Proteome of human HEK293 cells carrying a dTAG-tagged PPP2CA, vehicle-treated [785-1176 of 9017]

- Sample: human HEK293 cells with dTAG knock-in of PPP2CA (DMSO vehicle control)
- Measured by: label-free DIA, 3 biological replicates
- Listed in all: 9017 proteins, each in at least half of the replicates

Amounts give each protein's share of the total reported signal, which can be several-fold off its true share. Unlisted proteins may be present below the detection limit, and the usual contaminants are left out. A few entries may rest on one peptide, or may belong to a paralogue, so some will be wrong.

- DCTN2 (Dynactin subunit 2): 180 ppm
- PGM2 (Phosphopentomutase): 180 ppm
- MRTO4 (mRNA turnover protein 4 homolog): 180 ppm
- RPL7L1 (Ribosomal protein uL30-like): 180 ppm
- PITPNB (Phosphatidylinositol transfer protein beta isoform): 180 ppm
- CFL2 (Cofilin-2): 180 ppm
- GATD3A: 180 ppm
- HADHA (Trifunctional enzyme subunit alpha, mitochondrial): 180 ppm
- FKBP10 (Peptidyl-prolyl cis-trans isomerase FKBP10): 180 ppm
- HP1BP3 (Heterochromatin protein 1-binding protein 3): 180 ppm
- NANS (N-acetylneuraminate-9-phosphate synthase): 180 ppm
- FAM162A (Protein FAM162A): 180 ppm
- UBA3 (NEDD8-activating enzyme E1 catalytic subunit): 180 ppm
- ALDH9A1 (4-trimethylaminobutyraldehyde dehydrogenase): 180 ppm
- HYOU1 (Hypoxia up-regulated protein 1): 180 ppm
- TLE1/TLE3/TLE4 (Transducin-like enhancer protein 1): 180 ppm
- NUP93 (Nuclear pore complex protein Nup93): 180 ppm
- MARS1 (Methionine--tRNA ligase, cytoplasmic): 180 ppm
- NAP1L4 (Nucleosome assembly protein 1-like 4): 180 ppm
- NAA25 (N-alpha-acetyltransferase 25, NatB auxiliary subunit): 180 ppm
- SEC22B (Vesicle-trafficking protein SEC22b): 180 ppm
- GAR1 (H/ACA ribonucleoprotein complex subunit 1): 180 ppm
- S100A13 (Protein S100-A13): 180 ppm
- PSMB6 (Proteasome subunit beta type-6): 170 ppm
- PGRMC2 (Membrane-associated progesterone receptor component 2): 170 ppm
- TRAPPC3 (Trafficking protein particle complex subunit 3): 170 ppm
- PDIA4 (Protein disulfide-isomerase A4): 170 ppm
- SEPSECS (O-phosphoseryl-tRNA(Sec) selenium transferase): 170 ppm
- G3BP2 (Ras GTPase-activating protein-binding protein 2): 170 ppm
- ETFA (Electron transfer flavoprotein subunit alpha, mitochondrial): 170 ppm
- KPNA6 (Importin subunit alpha-7): 170 ppm
- PPP5C (Serine/threonine-protein phosphatase 5): 170 ppm
- PHF5A (PHD finger-like domain-containing protein 5A): 170 ppm
- PGLS (6-phosphogluconolactonase): 170 ppm
- ERP29 (Endoplasmic reticulum resident protein 29): 170 ppm
- NPEPPS (Puromycin-sensitive aminopeptidase): 170 ppm
- RECQL (ATP-dependent DNA helicase Q1): 170 ppm
- CCDC124 (Coiled-coil domain-containing protein 124): 170 ppm
- EDF1 (Endothelial differentiation-related factor 1): 170 ppm
- ARPC5L (Actin-related protein 2/3 complex subunit 5-like protein): 170 ppm
- TPT1 (Translationally-controlled tumor protein): 170 ppm
- BLVRA (Biliverdin reductase A): 170 ppm
- S100A10 (Protein S100-A10): 170 ppm
- GET3 (ATPase GET3): 170 ppm
- NMT1 (Glycylpeptide N-tetradecanoyltransferase 1): 170 ppm
- MYDGF (Myeloid-derived growth factor): 170 ppm
- TCOF1 (Treacle protein): 170 ppm
- WDR12 (Ribosome biogenesis protein WDR12): 170 ppm
- LMAN1 (Protein ERGIC-53): 170 ppm
- SMARCC1/SMARCC2 (SWI/SNF complex subunit SMARCC1): 170 ppm
- SRSF10 (Serine/arginine-rich splicing factor 10): 170 ppm
- CNOT1 (CCR4-NOT transcription complex subunit 1): 170 ppm
- ACSS1 (Acetyl-coenzyme A synthetase 2-like, mitochondrial): 170 ppm
- DYNC1I2 (Cytoplasmic dynein 1 intermediate chain 2): 170 ppm
- PPIF (Peptidyl-prolyl cis-trans isomerase F, mitochondrial): 170 ppm
- SMARCA1/SMARCA5 (SWI/SNF-related matrix-associated actin-dependent regulator of chromatin subfamily A member 1): 170 ppm
- IDH1/IDH2 (Isocitrate dehydrogenase [NADP] cytoplasmic): 170 ppm
- PRKAR2A (cAMP-dependent protein kinase type II-alpha regulatory subunit): 170 ppm
- GCN1 (Stalled ribosome sensor GCN1): 170 ppm
- CTSB (Cathepsin B): 170 ppm
- PIN4 (Peptidyl-prolyl cis-trans isomerase NIMA-interacting 4): 170 ppm
- CCAR2 (Cell cycle and apoptosis regulator protein 2): 170 ppm
- ATP6V1A (V-type proton ATPase catalytic subunit A): 170 ppm
- CPVL (Probable serine carboxypeptidase CPVL): 170 ppm
- RAB2A/RAB2B (Ras-related protein Rab-2A): 170 ppm
- ALDH7A1 (Alpha-aminoadipic semialdehyde dehydrogenase): 170 ppm
- WDR1 (WD repeat-containing protein 1): 170 ppm
- KPNA3 (Importin subunit alpha-4): 170 ppm
- SEC61B (Protein transport protein Sec61 subunit beta): 170 ppm
- PSMB3 (Proteasome subunit beta type-3): 170 ppm
- AARS1 (Alanine--tRNA ligase, cytoplasmic): 160 ppm
- VCL (Vinculin): 160 ppm
- DR1 (Protein Dr1): 160 ppm
- ZNRD2 (Protein ZNRD2): 160 ppm
- CTTN (Src substrate cortactin): 160 ppm
- CD44 (CD44 antigen): 160 ppm
- PSMB7 (Proteasome subunit beta type-7): 160 ppm
- NPM3 (Nucleoplasmin-3): 160 ppm
- MOB1A/MOB1B (MOB kinase activator 1A): 160 ppm
- HMGB3 (High mobility group protein B3): 160 ppm
- SEPTIN9 (Septin-9): 160 ppm
- CHORDC1 (Cysteine and histidine-rich domain-containing protein 1): 160 ppm
- NUDT21 (Cleavage and polyadenylation specificity factor subunit 5): 160 ppm
- AIMP1 (Aminoacyl tRNA synthase complex-interacting multifunctional protein 1): 160 ppm
- PFDN1 (Prefoldin subunit 1): 160 ppm
- ERO1A (ERO1-like protein alpha): 160 ppm
- DNM1/DNM2 (Dynamin-1): 160 ppm
- CBX5 (Chromobox protein homolog 5): 160 ppm
- CTBP1/CTBP2 (C-terminal-binding protein 1): 160 ppm
- TPD52L2 (Tumor protein D54): 160 ppm
- RAB6A/RAB6B (Ras-related protein Rab-6A): 160 ppm
- PSME3 (Proteasome activator complex subunit 3): 160 ppm
- TFG (Protein TFG): 160 ppm
- SSR1 (Translocon-associated protein subunit alpha): 160 ppm
- LYPLA1 (Acyl-protein thioesterase 1): 160 ppm
- NSF (Vesicle-fusing ATPase): 160 ppm
- ATP5MK (ATP synthase F(0) complex subunit k, mitochondrial): 160 ppm
- POLR1C (DNA-directed RNA polymerases I and III subunit RPAC1): 160 ppm
- PSME1 (Proteasome activator complex subunit 1): 160 ppm
- PAK2 (Serine/threonine-protein kinase PAK 2): 160 ppm
- UTRN (Utrophin): 160 ppm
- ATXN2L (Ataxin-2-like protein): 160 ppm
- RAB35 (Ras-related protein Rab-35): 160 ppm
- ATXN10 (Ataxin-10): 160 ppm
- DRG1 (Developmentally-regulated GTP-binding protein 1): 160 ppm
- EBP (3-beta-hydroxysteroid-Delta(8),Delta(7)-isomerase): 160 ppm
- RAD23A (UV excision repair protein RAD23 homolog A): 160 ppm
- VAV2 (Guanine nucleotide exchange factor VAV2): 160 ppm
- HSPA4L (Heat shock 70 kDa protein 4L): 160 ppm
- AIFM1 (Apoptosis-inducing factor 1, mitochondrial): 160 ppm
- RFC5 (Replication factor C subunit 5): 160 ppm
- IPO4 (Importin-4): 160 ppm
- CPNE2/CPNE3/CPNE7/… (Copine-2): 160 ppm
- SF3A1 (Splicing factor 3A subunit 1): 160 ppm
- CDC42 (Cell division control protein 42 homolog): 150 ppm
- PSMD11 (26S proteasome non-ATPase regulatory subunit 11): 150 ppm
- UPF1 (Regulator of nonsense transcripts 1): 150 ppm
- SLC25A6 (ADP/ATP translocase 3): 150 ppm
- MYG1 (MYG1 exonuclease): 150 ppm
- PPIH (Peptidyl-prolyl cis-trans isomerase H): 150 ppm
- SRSF11 (Serine/arginine-rich splicing factor 11): 150 ppm
- VTA1 (Vacuolar protein sorting-associated protein VTA1 homolog): 150 ppm
- TPM4 (Tropomyosin alpha-4 chain): 150 ppm
- GTPBP4 (GTP-binding protein 4): 150 ppm
- IGF2BP3 (Insulin-like growth factor 2 mRNA-binding protein 3): 150 ppm
- CHD4 (Chromodomain-helicase-DNA-binding protein 4): 150 ppm
- PAFAH1B3 (Platelet-activating factor acetylhydrolase IB subunit alpha1): 150 ppm
- MTA2 (Metastasis-associated protein MTA2): 150 ppm
- APPL1 (DCC-interacting protein 13-alpha): 150 ppm
- U2SURP (U2 snRNP-associated SURP motif-containing protein): 150 ppm
- PIK3C3 (Phosphatidylinositol 3-kinase catalytic subunit type 3): 150 ppm
- LRRC47 (Leucine-rich repeat-containing protein 47): 150 ppm
- PAFAH1B1 (Platelet-activating factor acetylhydrolase IB subunit beta): 150 ppm
- NDUFA8 (NADH dehydrogenase [ubiquinone] 1 alpha subcomplex subunit 8): 150 ppm
- NAT10 (RNA cytidine acetyltransferase): 150 ppm
- PSMD12 (26S proteasome non-ATPase regulatory subunit 12): 150 ppm
- QKI (KH domain-containing RNA-binding protein QKI): 150 ppm
- PYCR1/PYCR2 (Pyrroline-5-carboxylate reductase 1, mitochondrial): 150 ppm
- SMC1A (Structural maintenance of chromosomes protein 1A): 150 ppm
- CACNG6 (Voltage-dependent calcium channel gamma-6 subunit): 150 ppm
- CSTF2 (Cleavage stimulation factor subunit 2): 150 ppm
- HCFC1 (Host cell factor 1): 150 ppm
- KRAS/NRAS (GTPase KRas): 150 ppm
- TAF15 (TATA-binding protein-associated factor 2N): 150 ppm
- TRIP13 (Pachytene checkpoint protein 2 homolog): 150 ppm
- USP5 (Ubiquitin carboxyl-terminal hydrolase 5): 150 ppm
- GRWD1 (Glutamate-rich WD repeat-containing protein 1): 150 ppm
- GLUL (Glutamine synthetase): 150 ppm
- DNAJA1 (DnaJ homolog subfamily A member 1): 150 ppm
- RO60 (RNA-binding protein RO60): 150 ppm
- RNASET2 (Ribonuclease T2): 150 ppm
- PDLIM1 (PDZ and LIM domain protein 1): 150 ppm
- PSMD10 (26S proteasome non-ATPase regulatory subunit 10): 150 ppm
- AASDHPPT (L-aminoadipate-semialdehyde dehydrogenase-phosphopantetheinyl transferase): 150 ppm
- PGAM5 (Serine/threonine-protein phosphatase PGAM5, mitochondrial): 150 ppm
- METAP1 (Methionine aminopeptidase 1): 150 ppm
- FIGNL1/VPS4A/VPS4B (Fidgetin-like protein 1): 150 ppm
- SETDB1 (Histone-lysine N-methyltransferase SETDB1): 150 ppm
- HM13 (Signal peptide peptidase): 150 ppm
- EBNA1BP2 (Probable rRNA-processing protein EBP2): 150 ppm
- VMA21 (Vacuolar ATPase assembly integral membrane protein VMA21): 150 ppm
- HSPBP1 (Hsp70-binding protein 1): 150 ppm
- ARFGAP1 (ADP-ribosylation factor GTPase-activating protein 1): 150 ppm
- EIF2B1 (Translation initiation factor eIF2B subunit alpha): 150 ppm
- CLTA (Clathrin light chain A): 150 ppm
- SLC3A2 (Amino acid transporter heavy chain SLC3A2): 150 ppm
- SDHA (Succinate dehydrogenase [ubiquinone] flavoprotein subunit, mitochondrial): 140 ppm
- ECI2 (Enoyl-CoA delta isomerase 2): 140 ppm
- CBS (Cystathionine beta-synthase): 140 ppm
- RRP1 (Ribosomal RNA processing protein 1 homolog A): 140 ppm
- ARL3 (ADP-ribosylation factor-like protein 3): 140 ppm
- FAM98A/FAM98B (Protein FAM98A): 140 ppm
- GRB2 (Growth factor receptor-bound protein 2): 140 ppm
- GAPVD1 (GTPase-activating protein and VPS9 domain-containing protein 1): 140 ppm
- TFRC (Transferrin receptor protein 1): 140 ppm
- HK1/HK2 (Hexokinase-1): 140 ppm
- LAMP2 (Lysosome-associated membrane glycoprotein 2): 140 ppm
- UMPS (Uridine 5'-monophosphate synthase): 140 ppm
- DENR (Density-regulated protein): 140 ppm
- DNM3 (Dynamin-3): 140 ppm
- EIF4G2 (Eukaryotic translation initiation factor 4 gamma 2): 140 ppm
- PPIL1 (Peptidyl-prolyl cis-trans isomerase-like 1): 140 ppm
- SRRT (Serrate RNA effector molecule homolog): 140 ppm
- DLAT (Dihydrolipoyllysine-residue acetyltransferase component of pyruvate dehydrogenase complex, mitochondrial): 140 ppm
- USO1 (General vesicular transport factor p115): 140 ppm
- PSPC1 (Paraspeckle component 1): 140 ppm
- NAA50 (N-alpha-acetyltransferase 50): 140 ppm
- KPNA4 (Importin subunit alpha-3): 140 ppm
- SPTBN1 (Spectrin beta chain, non-erythrocytic 1): 140 ppm
- PSMD6 (26S proteasome non-ATPase regulatory subunit 6): 140 ppm
- COPS5 (COP9 signalosome complex subunit 5): 140 ppm
- COPG1 (Coatomer subunit gamma-1): 140 ppm
- PDCD6 (Programmed cell death protein 6): 140 ppm
- MTDH (Protein LYRIC): 140 ppm
- SNX3 (Sorting nexin-3): 140 ppm
- HDLBP (Vigilin): 140 ppm
- IMMT (MICOS complex subunit MIC60): 140 ppm
- RBM42 (RNA-binding protein 42): 140 ppm
- STOML2 (Stomatin-like protein 2, mitochondrial): 140 ppm
- ARPC3 (Actin-related protein 2/3 complex subunit 3): 140 ppm
- CARM1 (Histone-arginine methyltransferase CARM1): 140 ppm
- TSN (Translin): 140 ppm
- DLST (Dihydrolipoyllysine-residue succinyltransferase component of 2-oxoglutarate dehydrogenase complex, mitochondrial): 140 ppm
- SNRNP40 (U5 small nuclear ribonucleoprotein 40 kDa protein): 140 ppm
- MARCKSL1 (MARCKS-related protein): 140 ppm
- CDC42BPB (Serine/threonine-protein kinase MRCK beta): 140 ppm
- IDH3A (Isocitrate dehydrogenase [NAD] subunit alpha, mitochondrial): 140 ppm
- SEPTIN7 (Septin-7): 140 ppm
- FHL1 (Four and a half LIM domains protein 1): 140 ppm
- GPS1 (COP9 signalosome complex subunit 1): 140 ppm
- NUDT5 (ADP-sugar pyrophosphatase): 140 ppm
- TLN1 (Talin-1): 140 ppm
- RALA/RALB (Ras-related protein Ral-A): 140 ppm
- SPTAN1 (Spectrin alpha chain, non-erythrocytic 1): 140 ppm
- MAP2K1 (Dual specificity mitogen-activated protein kinase kinase 1): 140 ppm
- CDK4 (Cyclin-dependent kinase 4): 140 ppm
- DNAJA3 (DnaJ homolog subfamily A member 3, mitochondrial): 140 ppm
- MSH6 (DNA mismatch repair protein Msh6): 140 ppm
- ARPC5 (Actin-related protein 2/3 complex subunit 5): 140 ppm
- GRSF1 (G-rich sequence factor 1): 140 ppm
- UBAP2L (Ubiquitin-associated protein 2-like): 140 ppm
- NAXE (NAD(P)H-hydrate epimerase): 140 ppm
- SRSF6 (Serine/arginine-rich splicing factor 6): 140 ppm
- XRN2 (5'-3' exoribonuclease 2): 140 ppm
- SRP54 (Signal recognition particle subunit SRP54): 140 ppm
- RPS27L (Ribosomal protein eS27-like): 140 ppm
- VBP1 (Prefoldin subunit 3): 140 ppm
- DNAJC7 (DnaJ homolog subfamily C member 7): 130 ppm
- SNRPB2 (U2 small nuclear ribonucleoprotein B''): 130 ppm
- NOC2L (Nucleolar complex protein 2 homolog): 130 ppm
- PBK (Lymphokine-activated killer T-cell-originated protein kinase): 130 ppm
- TMED5 (Transmembrane emp24 domain-containing protein 5): 130 ppm
- PDCD10 (Programmed cell death protein 10): 130 ppm
- TOMM70 (Mitochondrial import receptor subunit TOM70): 130 ppm
- CKMT1A (Creatine kinase U-type, mitochondrial): 130 ppm
- PALLD (Palladin): 130 ppm
- RRP1B (Ribosomal RNA processing protein 1 homolog B): 130 ppm
- CPNE1 (Copine-1): 130 ppm
- MAN1A1 (Mannosyl-oligosaccharide 1,2-alpha-mannosidase IA): 130 ppm
- MRPS10 (Small ribosomal subunit protein uS10m): 130 ppm
- FXR1 (RNA-binding protein FXR1): 130 ppm
- LSM1 (U6 snRNA-associated Sm-like protein LSm1): 130 ppm
- UBE2E1/UBE2E3 (Ubiquitin-conjugating enzyme E2 E1): 130 ppm
- SGTA (Small glutamine-rich tetratricopeptide repeat-containing protein alpha): 130 ppm
- BANF1 (Barrier-to-autointegration factor): 130 ppm
- CDC5L (Cell division cycle 5-like protein): 130 ppm
- PRPF40A (Pre-mRNA-processing factor 40 homolog A): 130 ppm
- CMBL (Carboxymethylenebutenolidase homolog): 130 ppm
- SRPRB (Signal recognition particle receptor subunit beta): 130 ppm
- VRK1 (Serine/threonine-protein kinase VRK1): 130 ppm
- MKI67 (Proliferation marker protein Ki-67): 130 ppm
- CTSD (Cathepsin D): 130 ppm
- MYH14/MYH9 (Myosin-14): 130 ppm
- GSS (Glutathione synthetase): 130 ppm
- FH (Fumarate hydratase, mitochondrial): 130 ppm
- NCBP1 (Nuclear cap-binding protein subunit 1): 130 ppm
- ERLIN2 (Erlin-2): 130 ppm
- MAPK1 (Mitogen-activated protein kinase 1): 130 ppm
- SMC3 (Structural maintenance of chromosomes protein 3): 130 ppm
- POLR2E (DNA-directed RNA polymerases I, II, and III subunit RPABC1): 130 ppm
- DNAJB11 (DnaJ homolog subfamily B member 11): 130 ppm
- HNRNPUL2 (Heterogeneous nuclear ribonucleoprotein U-like protein 2): 130 ppm
- HARS1/HARS2 (Histidine--tRNA ligase, cytoplasmic): 130 ppm
- GRPEL1 (GrpE protein homolog 1, mitochondrial): 130 ppm
- SEC31A (Protein transport protein Sec31A): 130 ppm
- ANXA6 (Annexin A6): 130 ppm
- TIMELESS (Protein timeless homolog): 130 ppm
- HUWE1 (E3 ubiquitin-protein ligase HUWE1): 130 ppm
- UCHL5 (Ubiquitin carboxyl-terminal hydrolase isozyme L5): 130 ppm
- ARF6 (ADP-ribosylation factor 6): 130 ppm
- XPOT (Exportin-T): 130 ppm
- PPP1R7 (Protein phosphatase 1 regulatory subunit 7): 130 ppm
- UBE2C (Ubiquitin-conjugating enzyme E2 C): 130 ppm
- ADAM10 (Disintegrin and metalloproteinase domain-containing protein 10): 130 ppm
- CD59 (CD59 glycoprotein): 130 ppm
- NUP155 (Nuclear pore complex protein Nup155): 130 ppm
- ATP6V1G1 (V-type proton ATPase subunit G 1): 130 ppm
- KARS1 (Lysine--tRNA ligase): 130 ppm
- SRP68 (Signal recognition particle subunit SRP68): 130 ppm
- XPO5 (Exportin-5): 130 ppm
- RAB21 (Ras-related protein Rab-21): 130 ppm
- CKAP4 (Cytoskeleton-associated protein 4): 130 ppm
- TIA1/TIAL1 (Cytotoxic granule associated RNA binding protein TIA1): 130 ppm
- MTPN (Myotrophin): 130 ppm
- MDN1 (Midasin): 130 ppm
- FKBP2 (Peptidyl-prolyl cis-trans isomerase FKBP2): 130 ppm
- LAMP1 (Lysosome-associated membrane glycoprotein 1): 130 ppm
- TSFM (Elongation factor Ts, mitochondrial): 130 ppm
- RDH11 (Retinol dehydrogenase 11): 130 ppm
- SAMM50 (Sorting and assembly machinery component 50 homolog): 130 ppm
- FAM98B (Protein FAM98B): 130 ppm
- STK24/STK25/STK26 (Serine/threonine-protein kinase 24): 130 ppm
- CBFB (Core-binding factor subunit beta): 130 ppm
- SLC7A5/SLC7A6 (Large neutral amino acids transporter small subunit 1): 130 ppm
- RANBP2 (E3 SUMO-protein ligase RanBP2): 130 ppm
- CHTOP (Chromatin target of PRMT1 protein): 130 ppm
- RAB11B (Ras-related protein Rab-11B): 130 ppm
- SNX2 (Sorting nexin-2): 130 ppm
- ERP44 (Endoplasmic reticulum resident protein 44): 120 ppm
- CBX1/CBX3 (Chromobox protein homolog 1): 120 ppm
- PGM3 (Phosphoacetylglucosamine mutase): 120 ppm
- PRPS2 (Ribose-phosphate pyrophosphokinase 2): 120 ppm
- IMPDH1 (Inosine-5'-monophosphate dehydrogenase 1): 120 ppm
- HEATR1 (HEAT repeat-containing protein 1): 120 ppm
- PDAP1 (28 kDa heat- and acid-stable phosphoprotein): 120 ppm
- ENAH (Protein enabled homolog): 120 ppm
- DNAJC8 (DnaJ homolog subfamily C member 8): 120 ppm
- DAD1 (Dolichyl-diphosphooligosaccharide--protein glycosyltransferase subunit DAD1): 120 ppm
- HINT1 (Adenosine 5'-monophosphoramidase HINT1): 120 ppm
- DDX19A/DDX19B (ATP-dependent RNA helicase DDX19A): 120 ppm
- PRPF6 (Pre-mRNA-processing factor 6): 120 ppm
- SSR4 (Translocon-associated protein subunit delta): 120 ppm
- POLR2K (DNA-directed RNA polymerases I, II, and III subunit RPABC4): 120 ppm
- SF3B5 (Splicing factor 3B subunit 5): 120 ppm
- DHX30 (ATP-dependent RNA helicase DHX30): 120 ppm
- GGCT (Gamma-glutamylcyclotransferase): 120 ppm
- RBM25 (RNA-binding protein 25): 120 ppm
- MDC1 (Mediator of DNA damage checkpoint protein 1): 120 ppm
- IGF2R (Cation-independent mannose-6-phosphate receptor): 120 ppm
- KIF5B (Kinesin-1 heavy chain): 120 ppm
- BAG2 (BAG family molecular chaperone regulator 2): 120 ppm
- RNPEP (Aminopeptidase B): 120 ppm
- COPS2 (COP9 signalosome complex subunit 2): 120 ppm
- GALK1 (Galactokinase): 120 ppm
- ATP6V1B2 (V-type proton ATPase subunit B, brain isoform): 120 ppm
- PAIP1 (Polyadenylate-binding protein-interacting protein 1): 120 ppm
- NHP2 (H/ACA ribonucleoprotein complex subunit 2): 120 ppm
- KIF5A/KIF5B/KIF5C (Kinesin heavy chain isoform 5A): 120 ppm
- AK4 (Adenylate kinase 4, mitochondrial): 120 ppm
- KRT8 (Keratin, type II cytoskeletal 8): 120 ppm
- ACOT7 (Cytosolic acyl coenzyme A thioester hydrolase): 120 ppm
- P3H3 (Prolyl 3-hydroxylase 3): 120 ppm
- FAM136A (Protein FAM136A): 120 ppm
- PRPF4 (U4/U6 small nuclear ribonucleoprotein Prp4): 120 ppm
- PFDN5 (Prefoldin subunit 5): 120 ppm
- RSU1 (Ras suppressor protein 1): 120 ppm
- DYNC1LI1 (Cytoplasmic dynein 1 light intermediate chain 1): 120 ppm
- YWHAG (14-3-3 protein gamma): 120 ppm
- USP9X/USP9Y (Ubiquitin carboxyl-terminal hydrolase 9X): 120 ppm
- YTHDF2/YTHDF3 (YTH domain-containing family protein 2): 120 ppm
- DTYMK (Thymidylate kinase): 120 ppm
- STRBP (Spermatid perinuclear RNA-binding protein): 120 ppm
- HSD17B4 (Peroxisomal multifunctional enzyme type 2): 120 ppm
- FUBP3 (Far upstream element-binding protein 3): 120 ppm
- SMC2 (Structural maintenance of chromosomes protein 2): 120 ppm
- EIF3J (Eukaryotic translation initiation factor 3 subunit J): 120 ppm
- BZW2 (eIF5-mimic protein 1): 120 ppm
- CNN3 (Calponin-3): 120 ppm
- LMAN2 (Vesicular integral-membrane protein VIP36): 120 ppm
- TIMM50 (Mitochondrial import inner membrane translocase subunit TIM50): 120 ppm
- SNW1 (SNW domain-containing protein 1): 120 ppm
- TMEM263 (Transmembrane protein 263): 120 ppm
- UBFD1 (Ubiquitin domain-containing protein UBFD1): 120 ppm
- CLIC4 (Chloride intracellular channel protein 4): 120 ppm
- DIAPH3 (Protein diaphanous homolog 3): 120 ppm
- WDR43 (WD repeat-containing protein 43): 120 ppm
- DDX56 (Probable ATP-dependent RNA helicase DDX56): 120 ppm
- PPA2 (Inorganic pyrophosphatase 2, mitochondrial): 120 ppm
- SRSF5 (Serine/arginine-rich splicing factor 5): 120 ppm
- COLGALT1 (Procollagen galactosyltransferase 1): 120 ppm
- OR1M1 (Olfactory receptor 1M1): 120 ppm
- CAPNS1 (Calpain small subunit 1): 120 ppm
- ILKAP (Integrin-linked kinase-associated serine/threonine phosphatase 2C): 120 ppm
- MTREX (Exosome RNA helicase MTR4): 120 ppm
- GLS (Glutaminase kidney isoform, mitochondrial): 120 ppm
- DBI (Acyl-CoA-binding protein): 120 ppm
- VPS26A (Vacuolar protein sorting-associated protein 26A): 120 ppm
- EPB41L2 (Band 4.1-like protein 2): 120 ppm
- NAA10 (N-alpha-acetyltransferase 10): 120 ppm
- TCERG1 (Transcription elongation regulator 1): 120 ppm
- ADAR (Double-stranded RNA-specific adenosine deaminase): 120 ppm
- COX7C (Cytochrome c oxidase subunit 7C, mitochondrial): 120 ppm
- MCMBP (Mini-chromosome maintenance complex-binding protein): 120 ppm
- CKS2 (Cyclin-dependent kinases regulatory subunit 2): 120 ppm
- CNN2/CNN3 (Calponin-2): 110 ppm
- DIAPH2 (Protein diaphanous homolog 2): 110 ppm
- VPS35 (Vacuolar protein sorting-associated protein 35): 110 ppm
- BTF3 (Transcription factor BTF3): 110 ppm
- POLR2L (DNA-directed RNA polymerases I, II, and III subunit RPABC5): 110 ppm
- ARL1 (ADP-ribosylation factor-like protein 1): 110 ppm
- IMPA1 (Inositol monophosphatase 1): 110 ppm
- UBE2V2 (Ubiquitin-conjugating enzyme E2 variant 2): 110 ppm
- SLC25A1 (Tricarboxylate transport protein, mitochondrial): 110 ppm
- AMPD2 (AMP deaminase 2): 110 ppm
- NCAPH (Condensin complex subunit 2): 110 ppm
- LRRC40 (Leucine-rich repeat-containing protein 40): 110 ppm
- ITGB1 (Integrin beta-1): 110 ppm
- DIS3 (Exosome complex exonuclease RRP44): 110 ppm
- HSP90AB4P (Putative heat shock protein HSP 90-beta 4): 110 ppm
- RAB5C (Ras-related protein Rab-5C): 110 ppm
- RRP12 (RRP12-like protein): 110 ppm
- ATP5PF (ATP synthase peripheral stalk subunit F6, mitochondrial): 110 ppm